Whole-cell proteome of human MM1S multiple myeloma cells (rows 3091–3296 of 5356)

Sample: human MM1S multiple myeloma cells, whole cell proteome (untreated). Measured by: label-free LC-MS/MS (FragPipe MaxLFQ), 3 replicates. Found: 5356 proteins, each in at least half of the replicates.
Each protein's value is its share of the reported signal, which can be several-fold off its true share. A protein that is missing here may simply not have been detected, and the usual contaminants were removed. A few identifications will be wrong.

Serine/threonine-protein phosphatase 6 regulatory ankyrin repeat subunit A (ANKRD28): 44 ppm; Serine/threonine-protein kinase mTOR (MTOR): 44 ppm; ELKS/Rab6-interacting/CAST family member 1 (ERC1): 44 ppm; Tether containing UBX domain for GLUT4 (ASPSCR1): 44 ppm; Inositol hexakisphosphate and diphosphoinositol-pentakisphosphate kinase 2 (PPIP5K2): 44 ppm; Nucleolar complex protein 4 homolog (NOC4L): 44 ppm; Zinc finger protein Aiolos (IKZF3): 44 ppm; Exportin-4 (XPO4): 44 ppm; Translocator protein (TSPO): 44 ppm; Interferon regulatory factor 5 (IRF5): 44 ppm; Coiled-coil domain-containing protein 32 (CCDC32): 44 ppm; Calcium-transporting ATPase type 2C member 1 (ATP2C1): 44 ppm; Golgi to ER traffic protein 4 homolog (GET4): 44 ppm; Rho guanine nucleotide exchange factor 7 (ARHGEF7): 44 ppm; Microsomal glutathione S-transferase 1 (MGST1): 44 ppm; Ketosamine-3-kinase (FN3KRP): 44 ppm; PIH1 domain-containing protein 1 (PIH1D1): 44 ppm; General transcription factor 3C polypeptide 5 (GTF3C5): 44 ppm; Centrin-2 (CETN2): 44 ppm; E3 ubiquitin-protein ligase TRIM47 (TRIM47): 44 ppm.
Ras-related protein Rap-2c (RAP2C): 44 ppm; Phosphatidylinositol 4,5-bisphosphate 3-kinase catalytic subunit alpha isoform (PIK3CA): 44 ppm; DNA-directed RNA polymerase II subunit RPB7 (POLR2G): 44 ppm; Glucocorticoid modulatory element-binding protein 1 (GMEB1): 44 ppm; Probable E3 ubiquitin-protein ligase HERC1 (HERC1): 44 ppm; U5 small nuclear ribonucleoprotein TSSC4 (TSSC4): 44 ppm; Protein PAT1 homolog 1 (PATL1): 44 ppm; PAX3- and PAX7-binding protein 1 (PAXBP1): 44 ppm; Dol-P-Man:Man(5)GlcNAc(2)-PP-Dol alpha-1,3-mannosyltransferase (ALG3): 44 ppm; Mitochondrial chaperone BCS1 (BCS1L): 44 ppm; Signal peptide peptidase-like 2A (SPPL2A): 44 ppm; Cyclic GMP-AMP synthase (CGAS): 44 ppm; tRNA (guanine(10)-N(2))-methyltransferase TRMT11 (TRMT11): 44 ppm; E3 ubiquitin-protein ligase synoviolin (SYVN1): 44 ppm; E3 ubiquitin-protein ligase BRE1A (RNF20): 43 ppm; TBC1 domain family member 9B (TBC1D9B): 43 ppm; GA-binding protein subunit beta-1 (GABPB1): 43 ppm; Tyrosyl-DNA phosphodiesterase 2 (TDP2): 43 ppm; DNA-directed RNA polymerase II subunit RPB4 (POLR2D): 43 ppm; MAP7 domain-containing protein 1 (MAP7D1): 43 ppm.
Mitochondrial potassium channel ATP-binding subunit (ABCB8): 43 ppm; Heterogeneous nuclear ribonucleoprotein L-like (HNRNPLL): 43 ppm; Vacuolar protein-sorting-associated protein 36 (VPS36): 43 ppm; PCI domain-containing protein 2 (PCID2): 43 ppm; Pseudouridylate synthase 1 homolog (PUS1): 43 ppm; Unconventional prefoldin RPB5 interactor 1 (URI1): 43 ppm; Glutamate--cysteine ligase regulatory subunit (GCLM): 43 ppm; Atlastin-2 (ATL2): 43 ppm; Beta-1,4-galactosyltransferase 1 (B4GALT1): 43 ppm; Hydroxymethylglutaryl-CoA synthase, cytoplasmic (HMGCS1): 43 ppm; E3 ubiquitin-protein ligase HECTD3 (HECTD3): 43 ppm; Methylated-DNA--protein-cysteine methyltransferase (MGMT): 43 ppm; TBC1 domain family member 10B (TBC1D10B): 43 ppm; Trafficking protein particle complex subunit 5 (TRAPPC5): 43 ppm; Active breakpoint cluster region-related protein (ABR): 43 ppm; Melanoma-associated antigen D2 (MAGED2): 43 ppm; mRNA-decapping enzyme 1A (DCP1A): 43 ppm; RNA polymerase-associated protein RTF1 homolog (RTF1): 43 ppm; E3 ubiquitin-protein ligase RING1 (RING1): 43 ppm; Neutral cholesterol ester hydrolase 1 (NCEH1): 43 ppm.
Neurochondrin (NCDN): 43 ppm; Clusterin (CLU): 43 ppm; Uncharacterized protein C3orf38 (C3orf38): 43 ppm; TATA-binding protein-associated factor 172 (BTAF1): 43 ppm; Malonyl-CoA-acyl carrier protein transacylase, mitochondrial (MCAT): 43 ppm; Armadillo repeat-containing protein 8 (ARMC8): 43 ppm; DNA-directed RNA polymerases I, II, and III subunit RPABC5 (POLR2L): 43 ppm; Probable cysteine--tRNA ligase, mitochondrial (CARS2): 43 ppm; Thioredoxin domain-containing protein 9 (TXNDC9): 43 ppm; Serine/threonine-protein kinase A-Raf (ARAF): 43 ppm; Serine/threonine-protein phosphatase 6 regulatory subunit 2 (PPP6R2): 43 ppm; Conserved oligomeric Golgi complex subunit 5 (COG5): 43 ppm; Coiled-coil domain-containing protein 25 (CCDC25): 42 ppm; Adenosine 3'-phospho 5'-phosphosulfate transporter 1 (SLC35B2): 42 ppm; Pre-mRNA-splicing factor SLU7 (SLU7): 42 ppm; 5'-3' exoribonuclease 1 (XRN1): 42 ppm; Pirin (PIR): 42 ppm; Phostensin (PPP1R18): 42 ppm; Trafficking protein particle complex subunit 1 (TRAPPC1): 42 ppm; PH and SEC7 domain-containing protein 4 (PSD4): 42 ppm.
Ribosyldihydronicotinamide dehydrogenase [quinone] (NQO2): 42 ppm; RNA-binding protein NOB1 (NOB1): 42 ppm; Peptidyl-tRNA hydrolase (PTRH1): 42 ppm; ATPase family AAA domain-containing protein 2 (ATAD2): 42 ppm; Protein BRICK1 (BRK1): 42 ppm; Polyhomeotic-like protein 3 (PHC3): 42 ppm; Integrator complex subunit 13 (INTS13): 42 ppm; RNA polymerase-associated protein LEO1 (LEO1): 42 ppm; Lysosomal acid phosphatase (ACP2): 42 ppm; Death domain-containing protein CRADD (CRADD): 42 ppm; RNA polymerase II-associated protein 1 (RPAP1): 42 ppm; DDB1- and CUL4-associated factor 8 (DCAF8): 42 ppm; Kinesin light chain 1 (KLC1): 42 ppm; Mitofusin-2 (MFN2): 42 ppm; GTPase Era, mitochondrial (ERAL1): 42 ppm; YTH domain-containing family protein 1 (YTHDF1): 42 ppm; Integrator complex subunit 3 (INTS3): 42 ppm; Melanoma inhibitory activity protein 2 (MIA2): 42 ppm; DNA mismatch repair protein Msh3 (MSH3): 42 ppm; Retinol dehydrogenase 13 (RDH13): 42 ppm.
Guided entry of tail-anchored proteins factor CAMLG (CAMLG): 42 ppm; Phosphoinositide 3-kinase regulatory subunit 4 (PIK3R4): 42 ppm; TOX high mobility group box family member 4 (TOX4): 42 ppm; Sperm-associated antigen 5 (SPAG5): 42 ppm; Erlin-1 (ERLIN1): 42 ppm; Telomerase RNA component interacting RNase (TRIR): 42 ppm; Nucleolar pre-ribosomal-associated protein 1 (URB1): 42 ppm; Cyclin-dependent kinase 12 (CDK12): 42 ppm; MICOS complex subunit MIC10 (MICOS10): 41 ppm; Breakpoint cluster region protein (BCR): 41 ppm; Golgin subfamily A member 2 (GOLGA2): 41 ppm; DNA polymerase alpha catalytic subunit (POLA1): 41 ppm; Shootin-1 (SHTN1): 41 ppm; Phosphatidate phosphatase LPIN1 (LPIN1): 41 ppm; Selenocysteine-specific elongation factor (EEFSEC): 41 ppm; THO complex subunit 7 (THOC7): 41 ppm; Guanine nucleotide-binding protein G(i) subunit alpha-1 (GNAI1): 41 ppm; ATPase family gene 2 protein homolog A (AFG2A): 41 ppm; A-kinase anchor protein 13 (AKAP13): 41 ppm; YTH domain-containing protein 1 (YTHDC1): 41 ppm.
ATP-binding cassette sub-family B member 6 (ABCB6): 41 ppm; Plasma membrane calcium-transporting ATPase 4 (ATP2B4): 41 ppm; Tyrosine-protein kinase JAK1 (JAK1): 41 ppm; TSC22 domain family protein 4 (TSC22D4): 41 ppm; PRKC apoptosis WT1 regulator protein (PAWR): 41 ppm; Targeting protein for Xklp2 (TPX2): 41 ppm; Integrin-linked kinase-associated serine/threonine phosphatase 2C (ILKAP): 41 ppm; Glycerophosphocholine phosphodiesterase GPCPD1 (GPCPD1): 41 ppm; Tubulin-specific chaperone C (TBCC): 41 ppm; FAST kinase domain-containing protein 2, mitochondrial (FASTKD2): 41 ppm; Pumilio homolog 1 (PUM1): 41 ppm; Microtubule-associated protein 1 light chain 3 beta 2 (MAP1LC3B2): 41 ppm; Protein O-glucosyltransferase 1 (POGLUT1): 41 ppm; Zinc finger protein-like 1 (ZFPL1): 41 ppm; Transmembrane emp24 domain-containing protein 1 (TMED1): 41 ppm; Phosphatidylinositol 3-kinase catalytic subunit type 3 (PIK3C3): 41 ppm; V-type proton ATPase subunit S1 (ATP6AP1): 41 ppm; Polyamine-modulated factor 1 (PMF1): 41 ppm; Tubulin-specific chaperone D (TBCD): 41 ppm; Deoxynucleotidyltransferase terminal-interacting protein 2 (DNTTIP2): 41 ppm.
EH domain-binding protein 1-like protein 1 (EHBP1L1): 41 ppm; 182 kDa tankyrase-1-binding protein (TNKS1BP1): 41 ppm; Coiled-coil domain-containing protein 86 (CCDC86): 41 ppm; DNA-3-methyladenine glycosylase (MPG): 41 ppm; Pleckstrin homology domain-containing family A member 2 (PLEKHA2): 41 ppm; CMP-N-acetylneuraminate-beta-galactosamide-alpha-2,3-sialyltransferase 1 (ST3GAL1): 41 ppm; Protein tyrosine phosphatase type IVA 1 (PTP4A1): 41 ppm; Bcl-2 homologous antagonist/killer (BAK1): 41 ppm; Diacylglycerol lipase-beta (DAGLB): 41 ppm; F-actin-uncapping protein LRRC16A (CARMIL1): 41 ppm; Double-stranded RNA-binding protein Staufen homolog 1 (STAU1): 41 ppm; NPC intracellular cholesterol transporter 1 (NPC1): 41 ppm; Gem-associated protein 8 (GEMIN8): 41 ppm; 7SK snRNA methylphosphate capping enzyme (MEPCE): 41 ppm; NCK-interacting protein with SH3 domain (NCKIPSD): 41 ppm; ESF1 homolog (ESF1): 41 ppm; Dedicator of cytokinesis protein 4 (DOCK4): 40 ppm; GTP-binding protein 10 (GTPBP10): 40 ppm; Ubiquinol-cytochrome c reductase complex assembly factor 1 (UQCC1): 40 ppm; Serine/threonine-protein phosphatase 2B catalytic subunit beta isoform (PPP3CB): 40 ppm.
DCN1-like protein 5 (DCUN1D5): 40 ppm; Mitochondrial potassium channel (CCDC51): 40 ppm; Rac GTPase-activating protein 1 (RACGAP1): 40 ppm; Tumor necrosis factor alpha-induced protein 3 (TNFAIP3): 40 ppm; Syntaxin-6 (STX6): 40 ppm; Starch-binding domain-containing protein 1 (STBD1): 40 ppm; Proteasome activator complex subunit 4 (PSME4): 40 ppm; Huntingtin (HTT): 40 ppm; Bromodomain-containing protein 4 (BRD4): 40 ppm; Ubiquitin-conjugating enzyme E2 Z (UBE2Z): 40 ppm; Iron-sulfur cluster assembly enzyme ISCU (ISCU): 40 ppm; Aldo-keto reductase family 1 member C3 (AKR1C3): 40 ppm; Mitochondrial pyruvate carrier 1 (MPC1): 40 ppm; Cysteine desulfurase (NFS1): 40 ppm; Pre-mRNA-splicing factor CWC22 homolog (CWC22): 40 ppm; Serine-protein kinase ATM (ATM): 40 ppm; Adipose-secreted signaling protein (ADISSP): 40 ppm; Receptor expression-enhancing protein 4 (REEP4): 40 ppm; Schlafen family member 11 (SLFN11): 40 ppm; pre-mRNA 3' end processing protein WDR33 (WDR33): 40 ppm.
WD repeat-containing protein 74 (WDR74): 40 ppm; General transcription factor 3C polypeptide 3 (GTF3C3): 40 ppm; Transforming acidic coiled-coil-containing protein 1 (TACC1): 40 ppm; UDP-glucose 4-epimerase (GALE): 40 ppm; Cytosolic iron-sulfur assembly component 2B (CIAO2B): 40 ppm; Isoamyl acetate-hydrolyzing esterase 1 homolog (IAH1): 40 ppm; Poly(A) RNA polymerase, mitochondrial (MTPAP): 40 ppm; Nuclear factor NF-kappa-B p100 subunit (NFKB2): 40 ppm; Exopolyphosphatase PRUNE1 (PRUNE1): 40 ppm; COMM domain-containing protein 10 (COMMD10): 40 ppm; RAF proto-oncogene serine/threonine-protein kinase (RAF1): 40 ppm; Rab GTPase-activating protein 1-like (RABGAP1L): 40 ppm; Ubiquitin-conjugating enzyme E2 R2 (UBE2R2): 40 ppm; A-kinase anchor protein 8 (AKAP8): 40 ppm; Transcription factor Sp3 (SP3): 40 ppm; BLOC-1-related complex subunit 7 (BORCS7): 40 ppm; Proteasome assembly chaperone 2 (PSMG2): 40 ppm; Cerebral cavernous malformations 2 protein (CCM2): 40 ppm; Mitogen-activated protein kinase 9 (MAPK9): 40 ppm; RNA polymerase II subunit A C-terminal domain phosphatase (CTDP1): 40 ppm.
Probable ATP-dependent RNA helicase DDX10 (DDX10): 40 ppm; Kelch-like ECH-associated protein 1 (KEAP1): 40 ppm; DNA-directed RNA polymerase I subunit RPA1 (POLR1A): 40 ppm; E3 ubiquitin-protein ligase UBR5 (UBR5): 40 ppm; Trans-Golgi network integral membrane protein 2 (TGOLN2): 40 ppm; Syndetin (VPS50): 40 ppm.